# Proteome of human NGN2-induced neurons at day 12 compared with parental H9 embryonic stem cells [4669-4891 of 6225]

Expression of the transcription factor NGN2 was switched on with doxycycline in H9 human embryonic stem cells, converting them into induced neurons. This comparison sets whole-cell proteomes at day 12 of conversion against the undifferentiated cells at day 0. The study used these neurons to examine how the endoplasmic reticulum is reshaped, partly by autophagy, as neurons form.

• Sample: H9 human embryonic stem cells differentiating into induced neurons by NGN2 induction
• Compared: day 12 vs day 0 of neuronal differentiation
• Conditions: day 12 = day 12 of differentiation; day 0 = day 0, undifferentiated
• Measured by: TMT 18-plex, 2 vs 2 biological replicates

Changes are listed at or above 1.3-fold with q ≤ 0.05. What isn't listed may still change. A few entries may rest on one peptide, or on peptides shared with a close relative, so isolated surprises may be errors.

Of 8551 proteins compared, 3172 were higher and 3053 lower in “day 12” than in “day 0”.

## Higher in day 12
gene_name	accession	protein	factor	replicates_agreeing
XPNPEP3	Q9NQH7	Xaa-Pro aminopeptidase 3	1.6x	2/2
TATDN2	Q93075	3'-5' RNA nuclease TATDN2	1.6x	2/2
PPIA	P62937	Peptidyl-prolyl cis-trans isomerase A	1.6x	2/2
TMEM43	Q9BTV4	Transmembrane protein 43	1.6x	2/2
CLSTN3	Q9BQT9	Calsyntenin-3	1.6x	2/2
COQ5	Q5HYK3	2-methoxy-6-polyprenyl-1,4-benzoquinol methylase, mitochondrial	1.6x	2/2
XPNPEP1	Q9NQW7	Xaa-Pro aminopeptidase 1	1.6x	2/2
G6PD	P11413	Glucose-6-phosphate 1-dehydrogenase	1.6x	2/2
LCA5	Q86VQ0	Lebercilin	1.6x	2/2
SPSB3	Q6PJ21	SPRY domain-containing SOCS box protein 3	1.6x	2/2
PARD3B	Q8TEW8	Partitioning defective 3 homolog B	1.6x	2/2
MAPKAPK2	P49137	MAP kinase-activated protein kinase 2	1.6x	2/2
NSD3	Q9BZ95	Histone-lysine N-methyltransferase NSD3	1.6x	2/2
SLC25A30	Q5SVS4	Kidney mitochondrial carrier protein 1	1.6x	2/2
EMILIN1	Q9Y6C2	EMILIN-1	1.6x	2/2
BCKDHB	P21953	2-oxoisovalerate dehydrogenase subunit beta, mitochondrial	1.6x	2/2
PPP2R5C	Q13362	Serine/threonine-protein phosphatase 2A 56 kDa regulatory subunit gamma isoform	1.6x	2/2
PPM1A	P35813	Protein phosphatase 1A	1.6x	2/2
CEP170P1	Q96L14	Cep170-like protein	1.6x	2/2
HNRNPA0	Q13151	Heterogeneous nuclear ribonucleoprotein A0	1.6x	2/2
MARK3	P27448	MAP/microtubule affinity-regulating kinase 3	1.6x	2/2
CTIF	O43310	CBP80/20-dependent translation initiation factor	1.6x	2/2
VEZT	Q9HBM0	Vezatin	1.6x	2/2
COPE	O14579	Coatomer subunit epsilon	1.6x	2/2
NDUFB10	O96000	NADH dehydrogenase [ubiquinone] 1 beta subcomplex subunit 10	1.6x	2/2
PLOD2	O00469	Procollagen-lysine,2-oxoglutarate 5-dioxygenase 2	1.6x	2/2
OSBPL6	Q9BZF3	Oxysterol-binding protein-related protein 6	1.6x	2/2
ACAD9	Q9H845	Complex I assembly factor ACAD9, mitochondrial	1.6x	2/2
AP4E1	Q9UPM8	AP-4 complex subunit epsilon-1	1.6x	2/2
DEPDC5	O75140	GATOR1 complex protein DEPDC5	1.6x	2/2
GNG7	O60262	Guanine nucleotide-binding protein G(I)/G(S)/G(O) subunit gamma-7	1.6x	2/2
CLCN7	P51798	H(+)/Cl(-) exchange transporter 7	1.6x	2/2
ADO	Q96SZ5	2-aminoethanethiol dioxygenase	1.6x	2/2
NAB1	Q13506	NGFI-A-binding protein 1	1.6x	2/2
XIRP1	Q702N8	Xin actin-binding repeat-containing protein 1	1.6x	2/2
BAD	Q92934	Bcl2-associated agonist of cell death	1.6x	2/2
HTATSF1	O43719	17S U2 SnRNP complex component HTATSF1	1.6x	2/2
SORBS1	Q9BX66	Sorbin and SH3 domain-containing protein 1	1.6x	2/2
GALNT17	Q6IS24	Polypeptide N-acetylgalactosaminyltransferase 17	1.6x	2/2
DTD1	Q8TEA8	D-aminoacyl-tRNA deacylase 1	1.6x	2/2
BTBD9	Q96Q07	BTB/POZ domain-containing protein 9	1.6x	2/2
ARHGAP10	A1A4S6	Rho GTPase-activating protein 10	1.6x	2/2
NUDT16	Q96DE0	U8 snoRNA-decapping enzyme	1.6x	2/2
GNE	Q9Y223	Bifunctional UDP-N-acetylglucosamine 2-epimerase/N-acetylmannosamine kinase	1.6x	2/2
RFX3	P48380	Transcription factor RFX3	1.6x	2/2
IMMP1L	Q96LU5	Mitochondrial inner membrane protease subunit 1	1.6x	2/2
USP46	P62068	Ubiquitin carboxyl-terminal hydrolase 46	1.6x	2/2
GABPB2	Q8TAK5	GA-binding protein subunit beta-2	1.6x	2/2
TPI1	P60174	Triosephosphate isomerase	1.6x	2/2
VDAC2	P45880	Non-selective voltage-gated ion channel VDAC2	1.6x	2/2
CYP2U1	Q7Z449	Cytochrome P450 2U1	1.6x	2/2
DICER1	Q9UPY3	Endoribonuclease Dicer	1.6x	2/2
DIRAS1	O95057	GTP-binding protein Di-Ras1	1.6x	2/2
TPP1	O14773	Tripeptidyl-peptidase 1	1.6x	2/2
SEPTIN2	Q15019	Septin-2	1.6x	2/2
RASA1	P20936	Ras GTPase-activating protein 1	1.6x	2/2
SEC61A2	Q9H9S3	Protein transport protein Sec61 subunit alpha isoform 2	1.6x	2/2
FSD1	Q9BTV5	Fibronectin type III and SPRY domain-containing protein 1	1.6x	2/2
ANXA6	P08133	Annexin A6	1.6x	2/2
MED8	Q96G25	Mediator of RNA polymerase II transcription subunit 8	1.6x	2/2
HSD17B10	Q99714	3-hydroxyacyl-CoA dehydrogenase type-2	1.6x	2/2
ATRN	O75882	Attractin	1.6x	2/2
HS6ST1	O60243	Heparan-sulfate 6-O-sulfotransferase 1	1.6x	2/2
HIVEP1	P15822	Zinc finger protein 40	1.6x	2/2
ILKAP	Q9H0C8	Integrin-linked kinase-associated serine/threonine phosphatase 2C	1.6x	2/2
SLC25A32	Q9H2D1	Solute carrier family 25 member 32	1.6x	2/2
MAN2C1	Q9NTJ4	Alpha-mannosidase 2C1	1.6x	2/2
COPRS	Q9NQ92	Coordinator of PRMT5 and differentiation stimulator	1.6x	2/2
LZTS2	Q9BRK4	Leucine zipper putative tumor suppressor 2	1.6x	2/2
LIN28B	Q6ZN17	Protein lin-28 homolog B	1.6x	2/2
CAMK1	Q14012	Calcium/calmodulin-dependent protein kinase type 1	1.6x	2/2
AP2S1	P53680	AP-2 complex subunit sigma	1.6x	2/2
BAG3	O95817	BAG family molecular chaperone regulator 3	1.6x	2/2
YKT6	O15498	Synaptobrevin homolog YKT6	1.6x	2/2
NDUFA13	Q9P0J0	NADH dehydrogenase [ubiquinone] 1 alpha subcomplex subunit 13	1.6x	2/2
ATAD2B	Q9ULI0	ATPase family AAA domain-containing protein 2B	1.6x	2/2
SUPT7L	O94864	STAGA complex 65 subunit gamma	1.6x	2/2
ZFP90	Q8TF47	Zinc finger protein 90 homolog	1.6x	2/2
BANF1	O75531	Barrier-to-autointegration factor	1.6x	2/2
RADX	Q6NSI4	RPA-related protein RADX	1.6x	2/2
GPD2	P43304	Glycerol-3-phosphate dehydrogenase, mitochondrial	1.6x	2/2
MSN	P26038	Moesin	1.6x	2/2
SUGP2	Q8IX01	SURP and G-patch domain-containing protein 2	1.6x	2/2
USF1	P22415	Upstream stimulatory factor 1	1.6x	2/2
DCTD	P32321	Deoxycytidylate deaminase	1.6x	2/2
RETSAT	Q6NUM9	All-trans-retinol 13,14-reductase	1.6x	2/2
NIN	Q8N4C6	Ninein	1.6x	2/2
RAB29	O14966	Ras-related protein Rab-7L1	1.6x	2/2
ZNF574	Q6ZN55	Zinc finger protein 574	1.6x	2/2
DNMBP	Q6XZF7	Dynamin-binding protein	1.6x	2/2
CDK2	P24941	Cyclin-dependent kinase 2	1.6x	2/2
DDI2	Q5TDH0	Protein DDI1 homolog 2	1.6x	2/2
SGTB	Q96EQ0	Small glutamine-rich tetratricopeptide repeat-containing protein beta	1.6x	2/2
GABARAPL2	P60520	Gamma-aminobutyric acid receptor-associated protein-like 2	1.6x	2/2
ABHD17A	Q96GS6	Alpha/beta hydrolase domain-containing protein 17A	1.6x	2/2
EIF2B3	Q9NR50	Translation initiation factor eIF2B subunit gamma	1.6x	2/2
RIMOC1	A6NDU8	RAB7A-interacting MON1-CCZ1 complex subunit 1	1.6x	2/2
SMPDL3A	Q92484	Cyclic GMP-AMP phosphodiesterase SMPDL3A	1.6x	2/2
IFT88	Q13099	Intraflagellar transport protein 88 homolog	1.6x	2/2
UAP1	Q16222	UDP-N-acetylhexosamine pyrophosphorylase	1.6x	2/2
MT-CYB	P00156	Cytochrome b	1.6x	2/2
DGAT1	O75907	Diacylglycerol O-acyltransferase 1	1.6x	2/2
SEC23A	Q15436	Protein transport protein Sec23A	1.6x	2/2
NDUFAF4	Q9P032	NADH dehydrogenase [ubiquinone] 1 alpha subcomplex assembly factor 4	1.6x	2/2
TDRKH	Q9Y2W6	Tudor and KH domain-containing protein	1.6x	2/2
FAM98B	Q52LJ0	Protein FAM98B	1.6x	2/2
ANKRD49	Q8WVL7	Ankyrin repeat domain-containing protein 49	1.6x	2/2
KLHL25	Q9H0H3	Kelch-like protein 25	1.6x	2/2
SPHK2	Q9NRA0	Sphingosine kinase 2	1.6x	2/2
OLA1	Q9NTK5	Obg-like ATPase 1	1.6x	2/2
GOLGA1	Q92805	Golgin subfamily A member 1	1.6x	2/2

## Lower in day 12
gene	accession	description	factor	replicates_agreeing
DHX8	Q14562	ATP-dependent RNA helicase DHX8	1.6x	2/2
PRMT5	O14744	Protein arginine N-methyltransferase 5	1.6x	2/2
GNL1	P36915	Guanine nucleotide-binding protein-like 1	1.6x	2/2
THOC1	Q96FV9	THO complex subunit 1	1.6x	2/2
TRPC4AP	Q8TEL6	Short transient receptor potential channel 4-associated protein	1.6x	2/2
IARS1	P41252	Isoleucine--tRNA ligase, cytoplasmic	1.6x	2/2
KMT2B	Q9UMN6	Histone-lysine N-methyltransferase 2B	1.6x	2/2
CAMKMT	Q7Z624	Calmodulin-lysine N-methyltransferase	1.6x	2/2
PDAP1	Q13442	28 kDa heat- and acid-stable phosphoprotein	1.6x	2/2
CDK12	Q9NYV4	Cyclin-dependent kinase 12	1.6x	2/2
ARMT1	Q9H993	Damage-control phosphatase ARMT1	1.6x	2/2
SAP30BP	Q9UHR5	SAP30-binding protein	1.6x	2/2
BOD1L1	Q8NFC6	Biorientation of chromosomes in cell division protein 1-like 1	1.6x	2/2
FTH1	P02794	Ferritin heavy chain	1.6x	2/2
LRP6	O75581	Low-density lipoprotein receptor-related protein 6	1.6x	2/2
SNRPA1	P09661	U2 small nuclear ribonucleoprotein A'	1.6x	2/2
DUSP11	O75319	RNA/RNP complex-1-interacting phosphatase	1.6x	2/2
DACT1	Q9NYF0	Dapper homolog 1	1.6x	2/2
CUTC	Q9NTM9	Copper homeostasis protein cutC homolog	1.6x	2/2
PUF60	Q9UHX1	Poly(U)-binding-splicing factor PUF60	1.6x	2/2
CDC45	O75419	Cell division control protein 45 homolog	1.6x	2/2
TTI1	O43156	TELO2-interacting protein 1 homolog	1.6x	2/2
WDR55	Q9H6Y2	WD repeat-containing protein 55	1.6x	2/2
OGFOD3	Q6PK18	2-oxoglutarate and iron-dependent oxygenase domain-containing protein 3	1.6x	2/2
SMARCC1	Q92922	SWI/SNF complex subunit SMARCC1	1.6x	2/2
LAS1L	Q9Y4W2	Ribosomal biogenesis protein LAS1L	1.6x	2/2
YME1L1	Q96TA2	ATP-dependent zinc metalloprotease YME1L1	1.6x	2/2
ARFRP1	Q13795	ADP-ribosylation factor-related protein 1	1.6x	2/2
MRPL13	Q9BYD1	Large ribosomal subunit protein uL13m	1.5x	2/2
L2HGDH	Q9H9P8	L-2-hydroxyglutarate dehydrogenase, mitochondrial	1.5x	2/2
USP39	Q53GS9	Ubiquitin carboxyl-terminal hydrolase 39	1.5x	2/2
KTN1	Q86UP2	Kinectin	1.5x	2/2
CPSF1	Q10570	Cleavage and polyadenylation specificity factor subunit 1	1.5x	2/2
MRPL18	Q9H0U6	Large ribosomal subunit protein uL18m	1.5x	2/2
TRIM5	Q9C035	Tripartite motif-containing protein 5	1.5x	2/2
OVCA2	Q8WZ82	Esterase OVCA2	1.5x	2/2
DCLRE1A	Q6PJP8	DNA cross-link repair 1A protein	1.5x	2/2
DNPEP	Q9ULA0	Aspartyl aminopeptidase	1.5x	2/2
GTF2H3	Q13889	General transcription factor IIH subunit 3	1.5x	2/2
DDX39A	O00148	ATP-dependent RNA helicase DDX39A	1.5x	2/2
PNKP	Q96T60	Bifunctional polynucleotide phosphatase/kinase	1.5x	2/2
IL1RAP	Q9NPH3	Interleukin-1 receptor accessory protein	1.5x	2/2
TPD52	P55327	Tumor protein D52	1.5x	2/2
PPP2R3C	Q969Q6	Serine/threonine-protein phosphatase 2A regulatory subunit B'' subunit gamma	1.5x	2/2
COASY	Q13057	Bifunctional coenzyme A synthase	1.5x	2/2
E2F6	O75461	Transcription factor E2F6	1.5x	2/2
MUS81	Q96NY9	Structure-specific endonuclease subunit MUS81	1.5x	2/2
MRPS17	Q9Y2R5	Small ribosomal subunit protein uS17m	1.5x	2/2
HNRNPC	P07910	Heterogeneous nuclear ribonucleoproteins C1/C2	1.5x	2/2
SYNCRIP	O60506	Heterogeneous nuclear ribonucleoprotein Q	1.5x	2/2
EPRS1	P07814	Bifunctional glutamate/proline--tRNA ligase	1.5x	2/2
LRPAP1	P30533	Alpha-2-macroglobulin receptor-associated protein	1.5x	2/2
COL5A1	P20908	Collagen alpha-1(V) chain	1.5x	2/2
EIF4E2	O60573	Eukaryotic translation initiation factor 4E type 2	1.5x	2/2
HMGB3	O15347	High mobility group protein B3	1.5x	2/2
TAF2	Q6P1X5	Transcription initiation factor TFIID subunit 2	1.5x	2/2
AGO2	Q9UKV8	Protein argonaute-2	1.5x	2/2
TMEM115	Q12893	Transmembrane protein 115	1.5x	2/2
TYW5	A2RUC4	tRNA wybutosine-synthesizing protein 5	1.5x	2/2
PHIP	Q8WWQ0	PH-interacting protein	1.5x	2/2
EIF3D	O15371	Eukaryotic translation initiation factor 3 subunit D	1.5x	2/2
SUZ12	Q15022	Polycomb protein SUZ12	1.5x	2/2
PHLDB1	Q86UU1	Pleckstrin homology-like domain family B member 1	1.5x	2/2
CCDC47	Q96A33	PAT complex subunit CCDC47	1.5x	2/2
GABRA3	P34903	Gamma-aminobutyric acid receptor subunit alpha-3	1.5x	2/2
SNAP47	Q5SQN1	Synaptosomal-associated protein 47	1.5x	2/2
TMC7	Q7Z402	Transmembrane channel-like protein 7	1.5x	2/2
WRAP73	Q9P2S5	WD repeat-containing protein WRAP73	1.5x	2/2
TRMT10C	Q7L0Y3	tRNA methyltransferase 10 homolog C	1.5x	2/2
SNU13	P55769	NHP2-like protein 1	1.5x	2/2
GGCX	P38435	Vitamin K-dependent gamma-carboxylase	1.5x	2/2
TACC1	O75410	Transforming acidic coiled-coil-containing protein 1	1.5x	2/2
SND1	Q7KZF4	Staphylococcal nuclease domain-containing protein 1	1.5x	2/2
INO80B	Q9C086	INO80 complex subunit B	1.5x	2/2
MRPL57	Q9BQC6	Large ribosomal subunit protein mL63	1.5x	2/2
SMN1	Q16637	Survival motor neuron protein	1.5x	2/2
RPE	Q96AT9	Ribulose-phosphate 3-epimerase	1.5x	2/2
SPEN	Q96T58	Msx2-interacting protein	1.5x	2/2
ABRAXAS1	Q6UWZ7	BRCA1-A complex subunit Abraxas 1	1.5x	2/2
TMX2	Q9Y320	Thioredoxin-related transmembrane protein 2	1.5x	2/2
CASKIN2	Q8WXE0	Caskin-2	1.5x	2/2
EXOSC6	Q5RKV6	Exosome complex component MTR3	1.5x	2/2
CASP3	P42574	Caspase-3	1.5x	2/2
NOP9	Q86U38	Nucleolar protein 9	1.5x	2/2
MAGI1	Q96QZ7	Membrane-associated guanylate kinase, WW and PDZ domain-containing protein 1	1.5x	2/2
CDK11A	Q9UQ88	Cyclin-dependent kinase 11A	1.5x	2/2
TMF1	P82094	TATA element modulatory factor	1.5x	2/2
IPO11	Q9UI26	Importin-11	1.5x	2/2
SLC4A8	Q2Y0W8	Electroneutral sodium bicarbonate exchanger 1	1.5x	2/2
ANAPC7	Q9UJX3	Anaphase-promoting complex subunit 7	1.5x	2/2
GPN3	Q9UHW5	GPN-loop GTPase 3	1.5x	2/2
ERMP1	Q7Z2K6	Endoplasmic reticulum metallopeptidase 1	1.5x	2/2
FTL	P02792	Ferritin light chain	1.5x	2/2
RPS20	P60866	Small ribosomal subunit protein uS10	1.5x	2/2
CHD8	Q9HCK8	Chromodomain-helicase-DNA-binding protein 8	1.5x	2/2
GRID2	O43424	Glutamate receptor ionotropic, delta-2	1.5x	2/2
PHRF1	Q9P1Y6	PHD and RING finger domain-containing protein 1	1.5x	2/2
TIMM23	O14925	Mitochondrial import inner membrane translocase subunit Tim23	1.5x	2/2
EML3	Q32P44	Echinoderm microtubule-associated protein-like 3	1.5x	2/2
ZFPL1	O95159	Zinc finger protein-like 1	1.5x	2/2
ZNF564	Q8TBZ8	Zinc finger protein 564	1.5x	2/2
FAM135A	Q9P2D6	Protein FAM135A	1.5x	2/2
MAN1B1	Q9UKM7	Endoplasmic reticulum mannosyl-oligosaccharide 1,2-alpha-mannosidase	1.5x	2/2
HDAC3	O15379	Histone deacetylase 3	1.5x	2/2
NUP54	Q7Z3B4	Nucleoporin p54	1.5x	2/2
PCF11	O94913	Pre-mRNA cleavage complex 2 protein Pcf11	1.5x	2/2
CLINT1	Q14677	Clathrin interactor 1	1.5x	2/2
ANAPC5	Q9UJX4	Anaphase-promoting complex subunit 5	1.5x	2/2
SLC25A38	Q96DW6	Mitochondrial glycine transporter	1.5x	2/2
RPSA	P08865	Small ribosomal subunit protein uS2	1.5x	2/2
RSU1	Q15404	Ras suppressor protein 1	1.5x	2/2
COX20	Q5RI15	Cytochrome c oxidase assembly protein COX20, mitochondrial	1.5x	2/2